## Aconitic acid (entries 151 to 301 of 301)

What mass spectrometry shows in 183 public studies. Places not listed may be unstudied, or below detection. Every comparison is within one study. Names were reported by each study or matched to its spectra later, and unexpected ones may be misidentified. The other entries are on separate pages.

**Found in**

  Fh1fl/fl cells (Mus musculus) | 1 study
  Fh1-/- cells (Mus musculus) | 1 study
  kidney epithelial cells (Mus musculus) | 1 study
  cerebral cortex (Mus musculus) | 1 study
  mesenchymal stem cells (Mus musculus) | 1 study
  spleen B cells (Mus musculus) | 1 study
  tumor-associated myeloid cells (Mus musculus) | 1 study
  eye organoids (Mus musculus) | 1 study
  cultured kidney cells (Mus musculus) | 1 study
  3T3-L1 cells (Mus musculus) | 1 study
  small intestine (Mus musculus) | 1 study
  colon mucosa (Mus musculus) | 1 study
  bladder (Mus musculus) | 1 study
  pancreas (Mus musculus) | 1 study
  spleen (Mus musculus) | 1 study
  thymus (Mus musculus) | 1 study
  tongue (Mus musculus) | 1 study
  quadriceps muscle (Mus musculus) | 1 study
  microglia (Mus musculus) | 1 study
  stomach contents (Mus musculus) | 1 study
  proximal small intestine contents (Mus musculus) | 1 study
  mid small intestine contents (Mus musculus) | 1 study
  distal small intestine contents (Mus musculus) | 1 study
  feces (Mus musculus with Limosilactobacillus reuteri) | 1 study
  bronchoalveolar lavage fluid (Mus musculus) | 1 study
  Pfa1 cells (Mus musculus) | 1 study
  extensor digitorum longus muscle (Mus musculus) | 1 study
  soleus muscle (Mus musculus) | 1 study
  MPNST cell lines (Mus musculus) | 1 study
  small cell lung cancer cells (Mus musculus) | 1 study
  T cells (Mus musculus) | 1 study
  edible part (Musa acuminata) | 1 study
  edible part (Ocimum basilicum) | 1 study
  leaf (Ocimum basilicum) | 1 study
  leaf (Oryza sativa) | 1 study
  grain (Oryza sativa) | 1 study
  whole plant (Oryza sativa) | 1 study
  rumen fluid (Ovis aries) | 1 study
  leaf (Panicum maximum) | 1 study
  edible part (Phaseolus vulgaris) | 1 study
  cultured cells (Plasmodium falciparum) | 1 study
  infected red blood cells (Plasmodium falciparum) | 1 study
  leaf (Populus tremula x Populus tremuloides) | 1 study
  edible part (Prunus persica) | 1 study
  edible part (Pyrus communis) | 1 study
  hippocampus (Rattus norvegicus) | 1 study
  liver (Rattus norvegicus) | 1 study
  urine (Rattus norvegicus) | 1 study
  blood plasma (Rattus norvegicus) | 1 study
  cultured cells (Saccharomyces cerevisiae) | 1 study
  ovary (Solanum lycopersicum) | 1 study
  edible part (Solanum lycopersicum) | 1 study
  fruit (Solanum lycopersicum) | 1 study
  edible part (Solanum tuberosum) | 1 study
  edible part (Spinacia oleracea) | 1 study
  cultured cells (Streptococcus gordonii) | 1 study
  cultured cells (Streptococcus mutans) | 1 study
  cultured cells (Streptococcus oralis) | 1 study
  cultured cells (Synechococcus elongatus) | 1 study
  cultured cells (Synechococcus sp. PCC 7002) | 1 study
  root (Thesium chinense) | 1 study
  haustorium (Thesium chinense) | 1 study
  cultured cells (Toxoplasma gondii) | 1 study
  tachyzoites (Toxoplasma gondii) | 1 study
  edible part (Zea mays) | 1 study
  open ocean surface seawater (microbial community) | 1 study
  coastal seawater (microbial community) | 1 study
  feces (microbial community with Homo sapiens) | 1 study
  seawater (microbial community) | 1 study
  cultured cells (microbial community) | 1 study

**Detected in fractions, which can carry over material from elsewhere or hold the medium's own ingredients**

  cultured cells, culture medium (Acinetobacter johnsonii) | 1 study
  cultured cells, culture medium (Acinetobacter radioresistens) | 1 study
  cardiac fibroblasts, culture medium (Homo sapiens) | 1 study
  culture medium (Homo sapiens) | 1 study
  heart interstitial fluid, interstitial fluid (Mus musculus) | 1 study
  kidney interstitial fluid, interstitial fluid (Mus musculus) | 1 study
  liver interstitial fluid, interstitial fluid (Mus musculus) | 1 study
  lung interstitial fluid, interstitial fluid (Mus musculus) | 1 study
  mesenchymal stem cells, cytosol (Mus musculus) | 1 study
  mesenchymal stem cells, mitochondria (Mus musculus) | 1 study
  culture medium (Mus musculus) | 1 study
  brain, tissue homogenate supernatant (Mus musculus with Staphylococcus aureus) | 1 study
  galea, tissue homogenate supernatant (Mus musculus with Staphylococcus aureus) | 1 study
  periprosthetic tissue, tissue homogenate supernatant (Mus musculus with Staphylococcus aureus) | 1 study
  HEC-1-A cells, culture medium (Streptococcus pyogenes with Homo sapiens) | 1 study
  reactor water, culture medium (microbial community) | 1 study

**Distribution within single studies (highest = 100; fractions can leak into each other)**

  Mus musculus: lung 100, heart 51, liver 25, kidney 25

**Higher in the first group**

  786-M1A ccRCC cells vs HK2 renal epithelial cells [human 786-M1A clear cell renal carcinoma metastatic cells cultured in Plasmax with 2.5% FBS vs human HK2 renal proximal tubule epithelial cells cultured in Plasmax with 2.5% FBS]: 2.1x (n=12)
  786-M2A ccRCC cells vs HK2 renal epithelial cells [human 786-M2A clear cell renal carcinoma metastatic cells cultured in Plasmax with 2.5% FBS vs human HK2 renal proximal tubule epithelial cells cultured in Plasmax with 2.5% FBS]: 1.9x (n=12)
  786-O ccRCC cells vs HK2 renal epithelial cells [human 786-O clear cell renal carcinoma cells cultured in Plasmax with 2.5% FBS vs human HK2 renal proximal tubule epithelial cells cultured in Plasmax with 2.5% FBS]: 2.3x (n=12)
  15% frankfurter diet vs chow control [serum of female Apc Min/+ mice]: 1.7x (n=9)
  nitrite-containing frankfurter vs nitrite-free sausage diet [serum of female Apc Min/+ mice]: 1.6x (n=9)
  LPS + IFN-gamma (18 h) vs untreated, in wild-type cells [bone marrow-derived macrophages from mice]: 3.7x (n=4)
  LPS + IFN-gamma (18 h) vs untreated, in Hif1a knockout cells [bone marrow-derived macrophages from mice]: 5.5x (n=4)
  LPS (24 h) vs untreated, in wild type [mouse bone marrow-derived macrophages]: 3.4x (n=5)
  bleomycin (1 week) vs saline [bronchoalveolar lavage fluid of adult male C57BL/6 mice]: 2.9x (n=6)
  bleomycin (2 weeks) vs saline [bronchoalveolar lavage fluid of adult male C57BL/6 mice]: 3.1x (n=6)
  30 h after C. difficile challenge vs before challenge [cecal content of cefoperazone-treated adult C57BL/6 mice]: 2.1x (n=7)
  amoxicillin vs vehicle [luminal contents of the cecum of C57BL/6 mice]: 4.8x (n=6)
  amoxicillin vs vehicle [luminal contents of the colon of C57BL/6 mice]: 3.5x (n=5)
  medium after 48 h of activated T cell culture vs blank medium at 48 h [culture medium conditioned by activated mouse OT-I CD8+ T cells vs cell culture medium without cells, incubated for 48 h]: 1.7x (n=3)
  medium conditioned 24 h by pulmonary artery smooth muscle cells vs fresh growth medium [complete vascular smooth muscle cell growth medium vs complete vascular smooth muscle cell growth medium, not exposed to cells]: 14x (n=3)
  amoxicillin vs vehicle [luminal contents of the distal small intestine of C57BL/6 mice]: 4.1x (n=6)
  age 2 months vs birth [feces of infants and young children]: 4.9x (n=40)
  1000 nM methotrexate (24 h) vs vehicle [human K562 cells]: 3.1x (n=10)
  24-month-old vs 3-month-old [kidney of male C57BL/6NCrl mice]: 1.9x (n=7)
  green LED (524 nm) vs white fluorescent light, 1 day at 300 µmol/(m2 s) [third leaf of red leaf lettuce (cv. Banchu Red Fire) seedlings grown hydroponically]: 3x (n=5)
  red LED (680 nm) vs white fluorescent light, 1 day at 300 µmol/(m2 s) [third leaf of red leaf lettuce (cv. Banchu Red Fire) seedlings grown hydroponically]: 1.7x (n=5)
  2.0% PEG6000 vs no PEG6000 in wild type [leaves of in vitro cultured hybrid aspen T89 shoots]: 2x (n=5)
  methyl jasmonate vs mock-sprayed control [leaves of 4-week-old Brassica nigra plants]: 1.6x (n=10)
  Pieris brassicae caterpillar herbivory vs no herbivory [leaves of 4-week-old Brassica nigra plants]: 1.7x (n=10)
  day 14 vs day 3 post-infection [periprosthetic tissue homogenate supernatant from C57BL/6J mice with S. aureus prosthetic joint infection]: 2.5x (n=5)
  pasture-finished vs grain-finished [cooked pectoralis profundus muscle of Black Angus cattle]: 1.8x (n=18)
  sodium fluoroacetate (500 µM, 3 d) vs solvent control [Toxoplasma gondii tachyzoites grown in human myotube cultures and filter-purified]: 4.5x (n=3)
  six-member bacterial community vs germ-free [urine of adult male Swiss Webster mice]: 1.5x (n=3)
  conventional microbiota vs germ-free [urine of adult male Swiss Webster mice]: 1.8x (n=3)
  cows with metritis vs matched cows without metritis, on the day of metritis diagnosis [uterine fluid of Holstein dairy cows]: 2.8x (n=52)

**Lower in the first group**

  acute myocardial infarction vs healthy controls [platelets from human blood]: 1.5x (n=34)
  conventional microbiota vs germ-free [cecal contents of adult male Swiss Webster mice]: 12x (n=3)
  37 °C vs 30 °C growth temperature [co-culture of Lentilactobacillus kefiri and Lactobacillus kefiranofaciens cells grown in MRS medium]: 1.6x (n=10)
  Ift88 knockout vs Ift88 rescue [mouse Ift88-null kidney cells]: 1.7x (n=6)
  conventional microbiota vs germ-free [feces of adult male Swiss Webster mice]: 8.6x (n=3)
  age 24 months vs birth [feces of infants and young children]: 13x (n=40)
  Fh1 knockout vs Fh1fl/fl, both with non-targeting siRNA [mouse Fh1-/- kidney-derived cell clones CL1 and CL19 vs mouse Fh1fl/fl kidney-derived cells]: 7x (n=5)
  atovaquone (10 nM, 2.5 h) vs untreated [Plasmodium falciparum 3D7-infected human red blood cells in culture]: 1.8x (n=11)
  atovaquone (10x IC50, 2.5 h) vs untreated [MACS-purified trophozoite-stage Plasmodium falciparum-infected red blood cells from culture]: 2.5x (n=3)
  CK-2-68 (10x IC50, 2.5 h) vs untreated [MACS-purified trophozoite-stage Plasmodium falciparum-infected red blood cells from culture]: 2.1x (n=3)
  Dars2 knockout vs control, both Dars2 fl/fl mice given tamoxifen [intestinal epithelial cells from the proximal small intestine of adult Dars2 fl/fl mice]: 1.6x (n=8)
  severe hyperglycemia (streptozotocin diabetes, standard insulin) vs non-diabetic control [kidney cortex of male Sprague Dawley rats]: 2x (n=12)
  moderate hyperglycemia (streptozotocin diabetes, intensive insulin) vs non-diabetic control [kidney cortex of male Sprague Dawley rats]: 1.8x (n=12)
  Fh1 knockout vs Fh1 floxed, both with Cas9 only [Fh1 floxed mouse kidney epithelial cells expressing Cas9]: 4.1x (n=3)
  Fh1 knockout vs Fh1 floxed, both with Cas9 only [Fh1 floxed mouse kidney epithelial cells expressing Cas9]: 2.7x (n=3)
  drought for 14 days vs well-watered, wild type [rosette leaves of 3-week-old Arabidopsis thaliana Col-0 (DR5 line) plants]: 3.9x (n=5)
  hypoxia vs normoxia [bone marrow mesenchymal stem cells from mouse, commercially obtained, cultured]: 1.9x (n=4)
  hypoxia vs normoxia [mitochondrial fraction of mouse bone marrow mesenchymal stem cells, cultured]: 2.6x (n=4)
  procera mutant vs wild type, 2 days after anthesis, no pollination [ovaries of Micro-Tom tomato plants]: 1.5x (n=6)
  Ky-2 plus NaCl vs NaCl alone, 10 h [whole seedlings of Arabidopsis thaliana Col-0 grown in liquid culture]: 9.8x (n=6)
  day 3 vs day 0 of adipogenic differentiation [human SGBS cells during adipogenic differentiation]: 9.4x (n=6)
  day 6 vs day 0 of adipogenic differentiation [human SGBS cells during adipogenic differentiation]: 5.2x (n=6)
  day 9 vs day 0 of adipogenic differentiation [human SGBS cells during adipogenic differentiation]: 3.9x (n=6)
  day 12 vs day 0 of adipogenic differentiation [human SGBS cells during adipogenic differentiation]: 6.3x (n=6)
  AP20187 4 h vs vehicle, wild-type ATF4 [human U2OS osteosarcoma cells with AP20187-dimerizable PERK]: 2.7x (n=3)
  AP20187 8 h vs vehicle, wild-type ATF4 [human U2OS osteosarcoma cells with AP20187-dimerizable PERK]: 1.5x (n=3)
  AP20187 24 h vs vehicle, wild-type ATF4 [human U2OS osteosarcoma cells with AP20187-dimerizable PERK]: 3.4x (n=3)
  AP20187 4 h vs vehicle, ATF4 knockout [human U2OS osteosarcoma cells with AP20187-dimerizable PERK]: 2.2x (n=3)

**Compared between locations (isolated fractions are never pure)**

  portal vein plasma vs cardiac plasma, both on chow diet [Mus musculus blood plasma]: 1.7x higher (n=8)
  galea vs brain, day 3 post-infection [Mus musculus tissue homogenate supernatant]: 7.5x lower (n=5)
  kidney vs heart [Mus musculus]: 2.3x lower (n=8)
  liver vs heart [Mus musculus]: 2.4x lower (n=8)
  liver vs heart interstitial fluid [Mus musculus interstitial fluid]: 8x lower (n=8)
  lung vs heart [Mus musculus]: 2x higher (n=7)